== Homo sapiens ACBD5, Acyl-CoA-binding domain-containing protein 5 (entries 1 to 281 of 563) ==

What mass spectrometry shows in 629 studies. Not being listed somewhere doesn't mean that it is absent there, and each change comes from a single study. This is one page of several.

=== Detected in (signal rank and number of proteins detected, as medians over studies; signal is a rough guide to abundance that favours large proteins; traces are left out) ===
NUGC-4 cells; no. 290 of 2300 (1 study)
liver spheroids; no. 860 of 5900 (1 study)
jejunal enterocytes; no. 970 of 6200 (1 study)
HEK293 Flp-In cells; no. 1100 of 8400 (1 study)
bronchoalveolar lavage fluid; no. 850 of 4600 (1 study)
intestinal organoid monolayers (Homo sapiens with microbial community); no. 1000 of 6300 (1 study)
proximal tubular epithelial cells; no. 1100 of 6400 (1 study)
pleura; no. 1000 of 5500 (1 study)
KM12L4a cells; no. 1200 of 5600 (1 study)
A549-hACE2 cells; no. 1300 of 6700 (1 study)
Caco-2 cells; no. 1200 of 6000 (4 studies, 940 to 2000)
A549-hACE2 cells (Homo sapiens with Severe acute respiratory syndrome coronavirus 2); no. 1400 of 6700 (1 study)
Huh7 cells (Homo sapiens with SARS coronavirus); no. 1400 of 6500 (1 study)
testis; no. 1300 of 5700 (1 study)
BT-20 cells; no. 1400 of 6000 (2 studies, 840 to 1900)
A549 cells (Homo sapiens with Influenza A virus); no. 1500 of 7100 (4 studies, 1200 to 2500)
iPSC-derived dopaminergic neurons; no. 1700 of 8800 (1 study)
Huh7 cells (Homo sapiens with Severe acute respiratory syndrome coronavirus 2); no. 1600 of 7600 (1 study)
Huh7 cells (Homo sapiens with MERS coronavirus); no. 1600 of 6900 (1 study)
KM12SM cells; no. 1500 of 6700 (1 study)
MKN45 cells; no. 930 of 2400 (1 study)
GSC456 glioblastoma stem cells; no. 1600 of 7000 (1 study)
A549 cells (Homo sapiens with Simian adenovirus Y25 with Severe acute respiratory syndrome coronavirus 2); no. 1500 of 6400 (1 study)
metastatic pancreatic ductal adenocarcinoma tumor; no. 1600 of 7000 (1 study)
intestine; no. 920 of 2200 (1 study)
MCF7 and T47D cells; no. 1700 of 7400 (1 study)
jejunal mucosa; no. 1600 of 6400 (1 study)
NCI-H1568 cells; no. 1700 of 7200 (1 study)
AsPC-1 cells; no. 1300 of 4000 (3 studies, 890 to 2500)
LGG275 astrocytoma cells; no. 1500 of 5300 (1 study)
liver; no. 1400 of 4700 (19 studies, middle half 1200 to 1900)
hepatocytes; no. 1200 of 3500 (7 studies, 730 to 1800)
perirhinal cortex; no. 1500 of 4900 (1 study)
primary hepatocytes; no. 1500 of 5400 (2 studies, 1400 to 1600)
prostate tumor orthograft (Homo sapiens with Mus musculus); no. 1100 of 3000 (1 study)
pericytes (Homo sapiens with Severe acute respiratory syndrome coronavirus 2); no. 1700 of 6500 (1 study)
iPSC-derived astrocytes; no. 1800 of 6800 (3 studies, 1100 to 2800)
KM12C cells; no. 1800 of 6800 (1 study)
HFFF-TERT fibroblasts (Homo sapiens with Human betaherpesvirus 5); no. 1900 of 7000 (2 studies, 1700 to 2100)
A549 cells; no. 1800 of 6300 (26 studies, middle half 1500 to 2400)
KM12 cells; no. 1700 of 5500 (2 studies, 1300 to 2100)
SNU-387 cells; no. 1800 of 6300 (2 studies, 1100 to 2600)
LM2 cells; no. 2000 of 7400 (1 study)
pericytes (Homo sapiens with Human immunodeficiency virus 1 with Severe acute respiratory syndrome coronavirus 2); no. 1900 of 6500 (1 study)
hepatocyte spheroids; no. 1300 of 3200 (3 studies, 780 to 1600)
stratum corneum; no. 1400 of 3500 (1 study)
mesangial cells; no. 2000 of 6800 (1 study)
MEL202 R625G-DEG cells; no. 2100 of 7900 (1 study)
fibroblasts (Homo sapiens with Human betaherpesvirus 5); no. 2000 of 6900 (1 study)
renal proximal tubular epithelial cells; no. 2100 of 7500 (1 study)
NUGC cells; no. 1100 of 2200 (1 study)
A549-ACE2 cells; no. 1900 of 6000 (2 studies, 1500 to 2300)
iPSC-derived retinal pigment epithelium; no. 2100 of 7600 (1 study)
Huh7 cells; no. 2100 of 7300 (10 studies, middle half 1700 to 3100)
NCI-H929 cells; no. 2300 of 8500 (1 study)
renal proximal tubular epithelial cells (Homo sapiens with BK polyomavirus); no. 2100 of 7500 (1 study)
Flp-In T-REx 293 cells; no. 2300 of 8300 (1 study)
RERF-LC-KJ cells; no. 1400 of 3300 (1 study)
COR-L24 cells; no. 2300 of 8500 (1 study)
N/TERT-1 keratinocytes; no. 2100 of 6900 (1 study)
induced hepatocytes; no. 1900 of 5900 (1 study)
MCF7-TR cells; no. 1400 of 3100 (1 study)
A549-ACE2 cells (Homo sapiens with Severe acute respiratory syndrome coronavirus 2); no. 2000 of 6000 (2 studies, 1700 to 2300)
iPSC-derived neural cells; no. 2400 of 8300 (1 study)
skin; no. 1700 of 4300 (2 studies, 1200 to 2200)
22Rv1 cells; no. 1900 of 5200 (7 studies, 1500 to 4600)
TT cells; no. 2300 of 8100 (1 study)
LS180 cells; no. 2700 of 11000 (1 study)
NCI-H292 cells; no. 2000 of 6000 (1 study)
A549 cells (Homo sapiens with Severe acute respiratory syndrome coronavirus 2); no. 1700 of 4100 (4 studies, 1300 to 1900)
DU145 cells; no. 2100 of 6200 (2 studies, 420 to 3700)
colorectal adenoma; no. 1900 of 5200 (2 studies, 520 to 3300)
pancreatic tumor; no. 2400 of 8200 (2 studies, 2100 to 2700)
kidney cortex; no. 2100 of 6200 (1 study)
monocyte-derived macrophages; no. 2000 of 5700 (7 studies, 1500 to 3000)
fibroblasts (Homo sapiens with Murine respirovirus); no. 2300 of 7300 (1 study)
differentiated neural progenitor cells; no. 2100 of 5900 (1 study)
kidney tubular epithelial cells; no. 2600 of 9200 (1 study)
A549 cells (Homo sapiens with Human adenovirus C serotype 5); no. 2100 of 5600 (1 study)
SK-BR-3 cells; no. 2100 of 5700 (2 studies, 1500 to 2600)
H1944 cells; no. 1400 of 2700 (1 study)
glioma stem cells; no. 2600 of 8500 (2 studies, 2200 to 2900)
SK-MEL-239 cells; no. 1900 of 4700 (1 study)
HaCaT cells (Homo sapiens with Human alphaherpesvirus 1); no. 2100 of 5800 (1 study)
trophectoderm-like cells; no. 2600 of 8600 (1 study)
293T cells; no. 2500 of 7600 (1 study)
Caco-2 cells (Homo sapiens with Severe acute respiratory syndrome coronavirus 2); no. 2100 of 5200 (3 studies, 950 to 2100)
HFE145 cells; no. 1400 of 2400 (1 study)
293T cells (Homo sapiens with Severe acute respiratory syndrome coronavirus 2); no. 2500 of 7600 (1 study)
GP2d cells; no. 2200 of 6200 (1 study)
HFFF2 cells (Homo sapiens with Human betaherpesvirus 5); no. 2300 of 6800 (1 study)
Calu-3 cells; no. 2500 of 7400 (2 studies, 1500 to 3400)
HCT-15 cells; no. 2200 of 5900 (2 studies, 1900 to 2500)
MFM223 and MDA-MB-231 cells; no. 2400 of 6900 (1 study)
pericytes; no. 2300 of 6500 (1 study)
OVCAR-8 cells; no. 2400 of 6600 (1 study)
granulosa cells; no. 1800 of 4000 (4 studies, 1600 to 2300)
Hs 578T cells; no. 2200 of 5800 (1 study)
anterior lens capsule; no. 2200 of 5500 (1 study)
OE33 cells; no. 2000 of 4600 (2 studies, 1600 to 2300)
neural stem cells; no. 2700 of 8400 (2 studies, 400 to 5000)
fibroblasts; no. 2500 of 7000 (4 studies, 2200 to 3100)
OE19 cells; no. 1700 of 3200 (1 study)
adrenal gland; no. 2400 of 6900 (2 studies, 1300 to 3500)
DKFZ-BT40 cells; no. 2200 of 5600 (1 study)
LS1034 cells; no. 2600 of 7900 (1 study)
LNCaP AI cells; no. 2400 of 6700 (1 study)
MCF7 cells; no. 2200 of 5400 (22 studies, middle half 1800 to 2700)
astrocytes (Homo sapiens with Human immunodeficiency virus 1 with Severe acute respiratory syndrome coronavirus 2); no. 2200 of 5600 (1 study)
cervical squamous cell carcinoma cells; no. 2400 of 6300 (1 study)
retinal pigment epithelium; no. 2500 of 7100 (1 study)
OCI-Ly1 cells; no. 2700 of 7900 (1 study)
BT-474 cells; no. 2400 of 6100 (3 studies, 1000 to 2400)
SU.86.86 cells; no. 2700 of 7900 (1 study)
SK-MEL-28 cells; no. 3200 of 11000 (1 study)
mature monocyte-derived dendritic cells (Homo sapiens with human herpesvirus 1); no. 1900 of 3800 (1 study)
iPSC-derived neuronal cells; no. 2700 of 7600 (1 study)
SW1990 cells; no. 2600 of 7000 (1 study)
pheochromocytoma cells; no. 1900 of 3600 (1 study)
heart left ventricle; no. 2600 of 6800 (2 studies, 2200 to 2900)
MDA-MB-435 cells; no. 1400 of 2000 (1 study)
DLD-1 cells; no. 2400 of 5600 (6 studies, 1400 to 2900)
Huh1 cells; no. 2400 of 5900 (2 studies, 2300 to 2600)
DKFZ-BT66 cells; no. 2400 of 5700 (1 study)
OVCAR-3 cells; no. 2900 of 8700 (2 studies, 2700 to 3200)
CD4+ T cells; no. 2800 of 7700 (1 study)
ARPE-19 cells; no. 2600 of 6600 (2 studies, 2000 to 3100)
H460 cells; no. 1700 of 3000 (1 study)
Calu-3 cells (Homo sapiens with Severe acute respiratory syndrome coronavirus 2); no. 2700 of 7400 (3 studies, 1800 to 3500)
mesenchymal stem cells; no. 2700 of 6900 (2 studies, 2300 to 3000)
RC-K8 cells; no. 2800 of 7800 (1 study)
Ishikawa cells; no. 2300 of 5400 (2 studies, 2200 to 2500)
fibroblasts (Homo sapiens with human cytomegalovirus); no. 2600 of 6600 (1 study)
kidney tubulointerstitium; no. 2700 of 6800 (1 study)
ileum; no. 1900 of 3500 (1 study)
colorectal cancer organoids; no. 2600 of 6300 (2 studies, 1900 to 3300)
A549-ACE2 cells (Homo sapiens with Severe acute respiratory syndrome-related coronavirus); no. 2500 of 5700 (1 study)
MDA-MB-231-LM2 cells; no. 2400 of 5600 (1 study)
cortical organoids; no. 2400 of 5500 (2 studies, 1300 to 3600)
HT-29 cells; no. 2800 of 7500 (5 studies, 1100 to 3900)
colorectal tumor; no. 3300 of 10000 (1 study)
giant cell tumor of bone cells; no. 2800 of 7000 (1 study)
jejunal enteroids; no. 2700 of 6700 (1 study)
astrocytes (Homo sapiens with Severe acute respiratory syndrome coronavirus 2); no. 2500 of 5600 (1 study)
monocytes; no. 2100 of 3900 (1 study)
synovial membrane; no. 2800 of 7000 (1 study)
foreskin fibroblasts; no. 2800 of 7200 (1 study)
LS174T cells; no. 2600 of 6000 (1 study)
enteroids; no. 2600 of 6300 (1 study)
RH36 cells; no. 2200 of 4300 (1 study)
EGI-1 cells; no. 2600 of 5800 (1 study)
PEO1 cells; no. 2700 of 6300 (1 study)
Huh-7 Lunet cells; no. 1800 of 2700 (1 study)
SNU-C5 cells (Homo sapiens with Escherichia coli); no. 3200 of 9100 (1 study)
substantia nigra; no. 2400 of 5200 (1 study)
differentiated neurons; no. 1900 of 3200 (1 study)
MDA-MB-231 cells; no. 2600 of 5900 (18 studies, middle half 2100 to 3100)
brain; no. 2400 of 5100 (3 studies, 1800 to 2700)
pancreatic stroma; no. 2500 of 5300 (1 study)
kidney tubules; no. 2400 of 5000 (1 study)
NB1 cells; no. 3100 of 8300 (2 studies, 2400 to 3800)
A-498 cells; no. 2900 of 7400 (1 study)
K029A cells; no. 2800 of 6600 (1 study)
KYSE-270 cells; no. 3100 of 8300 (1 study)
liver metastasis; no. 2900 of 7000 (1 study)
valve interstitial cells; no. 3000 of 7600 (1 study)
urothelial cells; no. 3000 of 7500 (1 study)
HSMM-C3 cells; no. 2200 of 4100 (1 study)
SNU-C5 cells; no. 3100 of 8000 (1 study)
NALM-6 cells; no. 3100 of 8100 (1 study)
U-87 MG cells; no. 3000 of 7400 (3 studies, 1600 to 3000)
urothelial cells (Homo sapiens with BK polyomavirus); no. 3000 of 7500 (1 study)
1BR3-hTERT cells; no. 3000 of 7400 (1 study)
astrocytes; no. 2600 of 5600 (1 study)
intestinal epithelial cell monolayers; no. 2600 of 5500 (1 study)
temporal cortex; no. 2600 of 5300 (1 study)
iPSC-derived astrocytes (Homo sapiens with JC polyomavirus); no. 3100 of 7600 (1 study)
white matter; no. 2500 of 5200 (2 studies, 2100 to 3000)
breast tumor; no. 2600 of 5400 (2 studies)
skin fibroblasts; no. 2400 of 4500 (3 studies, 2400 to 4500)
left ventricle; no. 2500 of 5000 (5 studies, 1400 to 3400)
SF188 cells; no. 1900 of 2800 (1 study)
cultured cancer cells; no. 3300 of 8300 (1 study)
HCCLM3 cells; no. 2700 of 5800 (1 study)
cancer cell lines; no. 3000 of 6900 (2 studies, 2900 to 3100)
OV231 cells; no. 3100 of 7200 (1 study)
A549 cells (Homo sapiens with Influenza B virus); no. 2600 of 5300 (1 study)
Capan-2 cells; no. 2500 of 4900 (1 study)
UPMM2 cells; no. 2000 of 3000 (1 study)
macrophages; no. 2200 of 3600 (2 studies, 1800 to 2500)
JJN-3 cells; no. 3300 of 8400 (1 study)
T-REx-293 cells; no. 3100 of 7100 (2 studies, 2800 to 3300)
colon organoids; no. 3100 of 7500 (1 study)
HFFF-TERT fibroblasts; no. 3000 of 6900 (2 studies, 2600 to 3500)
tumor; no. 2900 of 6200 (1 study)
VCaP cells; no. 2900 of 6300 (2 studies, 2800 to 2900)
HFFF-TERT fibroblasts (Homo sapiens with Vaccinia virus); no. 3100 of 6900 (2 studies, 2600 to 3500)
AC16 cells (Homo sapiens with Severe acute respiratory syndrome coronavirus 2); no. 2400 of 4400 (1 study)
T47D cells; no. 2800 of 5900 (3 studies, 1900 to 2800)
HFF-1 cells (Homo sapiens with Human betaherpesvirus 5); no. 2600 of 5100 (1 study)
iPSC-derived cortical neurons; no. 2500 of 4600 (1 study)
colon goblet cells; no. 3000 of 6800 (1 study)
cerebral organoids; no. 3100 of 7200 (4 studies, 2200 to 4500)
SUM159PT cells; no. 2800 of 5600 (5 studies, 2400 to 3300)
kidney; no. 2400 of 4200 (4 studies, 1500 to 2800)
skin organoid epidermis; no. 3100 of 7100 (1 study)
SK-OV-3 cells; no. 2500 of 4400 (2 studies, 2000 to 2900)
MRC-5 cells (Homo sapiens with Simian adenovirus Y25 with Severe acute respiratory syndrome coronavirus 2); no. 2900 of 5900 (1 study)
placenta barrier model; no. 3200 of 7000 (1 study)
RCC4 cells; no. 3000 of 6300 (1 study)
451Lu cells; no. 2400 of 4000 (1 study)
MRC-5 cells; no. 2900 of 5900 (1 study)
prostate cancer organoids; no. 3200 of 7100 (1 study)
iPSC-derived macrophages; no. 2800 of 5300 (3 studies, 2100 to 3000)
SKOV3-IP1 cells; no. 3000 of 6300 (1 study)
UPMM3 cells; no. 2200 of 3200 (1 study)
Flp-In 293 cells; no. 3400 of 7700 (1 study)
colon mucosa; no. 2500 of 4200 (1 study)
lung; no. 3300 of 7300 (4 studies, 2400 to 4900)
neuroepithelial stem cells; no. 2200 of 3200 (1 study)
EA.hy926 cells; no. 3500 of 7900 (2 studies, 2800 to 4100)
monocyte-derived mature dendritic cells (Homo sapiens with Human alphaherpesvirus 1); no. 2400 of 3900 (1 study)
gastric cancer cell lines; no. 3400 of 7500 (1 study)
osteoblasts; no. 3300 of 7100 (1 study)
ovarian clear cell carcinoma cells; no. 3100 of 6100 (1 study)
bone marrow mesenchymal stem cells; no. 2900 of 5500 (2 studies, 2300 to 3500)
pancreatic neuroendocrine neoplasm; no. 3300 of 7000 (1 study)
esophagus; no. 2700 of 4600 (2 studies, 2300 to 3000)
bile duct; no. 2700 of 4600 (1 study)
induced neurons; no. 3500 of 7600 (3 studies, 3200 to 3600)
NCI-H2030 cells; no. 3000 of 5600 (2 studies, 2800 to 3100)
diffuse intrinsic pontine glioma cells; no. 2300 of 3300 (1 study)
HFFF-TERT fibroblasts (Homo sapiens with human cytomegalovirus); no. 3000 of 5800 (1 study)
HPNE cells; no. 2800 of 4900 (1 study)
hTERT RPE-1 cells; no. 3500 of 7800 (2 studies, 3000 to 4000)
interventricular septum; no. 3000 of 5400 (1 study)
SaOS-2 cells; no. 3400 of 7000 (1 study)
NCI-H660 cells; no. 3900 of 9500 (1 study)
U937 cells; no. 3300 of 6800 (2 studies, 3200 to 3500)
HFF-1 cells; no. 3400 of 7200 (2 studies, 2800 to 4000)
HPAF-II cells; no. 2800 of 4900 (1 study)
mammary xenograft tumor (Homo sapiens with Mus musculus); no. 3600 of 8100 (1 study)
monocyte-derived mature dendritic cells (Homo sapiens with Human alphaherpesvirus 2); no. 2500 of 3900 (1 study)
THP-1 cells; no. 3000 of 5400 (4 studies, 2400 to 3700)
MIA PaCa-2 cells; no. 3300 of 6800 (5 studies, 1800 to 4700)
CD34+ hematopoietic stem/progenitor cells; no. 3400 of 7000 (1 study)
HaCaT cells; no. 3700 of 8400 (3 studies, 2300 to 4700)
mature monocyte-derived dendritic cells; no. 2500 of 3800 (1 study)
RKO cells; no. 3400 of 7000 (5 studies, 1300 to 3600)
microglia; no. 3500 of 7200 (1 study)
GAMG cells; no. 3400 of 7000 (2 studies, 2700 to 4100)
MCF10A cells; no. 3500 of 7200 (5 studies, 2600 to 3600)
THP-1 macrophages; no. 3100 of 5500 (4 studies, 2800 to 3600)
RD cells; no. 3600 of 7700 (2 studies, 3100 to 4100)
myocardium; no. 3200 of 6000 (1 study)
CaOV3 cells; no. 2900 of 5000 (1 study)
OPM-2 cells; no. 3700 of 8100 (1 study)
HEK293 cells; no. 3500 of 7200 (25 studies, middle half 2900 to 4300)
T24 cells; no. 3700 of 7700 (2 studies, 3500 to 3800)
patient-derived glioblastoma cells; no. 2700 of 4100 (1 study)
1321N1 cells; no. 4300 of 11000 (1 study)
SK-N-SH cells (Homo sapiens with Severe acute respiratory syndrome coronavirus 2); no. 2800 of 4600 (1 study)
AC16 cells; no. 3400 of 6500 (2 studies, 2700 to 4100)
melanoma; no. 3600 of 7300 (1 study)
heart; no. 2800 of 4300 (2 studies)
IGROV1 cells; no. 3000 of 5200 (1 study)
gingival fibroblasts (Homo sapiens with Human alphaherpesvirus 1); no. 3000 of 5200 (1 study)
SK-MEL-2 cells; no. 3400 of 6600 (1 study)
U251 cells; no. 3100 of 5400 (1 study)
monocyte-derived mature dendritic cells; no. 2700 of 3900 (1 study)
mature monocyte-derived dendritic cells (Homo sapiens with human herpesvirus 2); no. 2700 of 3800 (1 study)
iPSC-derived microglia; no. 3500 of 6700 (2 studies, 2900 to 4100)
BeWo b30 cells; no. 2700 of 4000 (1 study)
cardiac fibroblasts; no. 2700 of 3900 (1 study)
NCI-H1975 cells; no. 3800 of 7900 (1 study)
SW1463 cells; no. 4000 of 8600 (1 study)
HT-1080 cells; no. 3500 of 6600 (4 studies, 2400 to 4300)
dermal microvascular endothelial cells; no. 3500 of 6700 (2 studies, 2300 to 4700)
sperm; no. 3400 of 6300 (2 studies, 2600 to 4200)
MDA-MB-468 cells; no. 3600 of 6700 (3 studies, 2200 to 4600)
prefrontal cortex; no. 4000 of 8500 (1 study)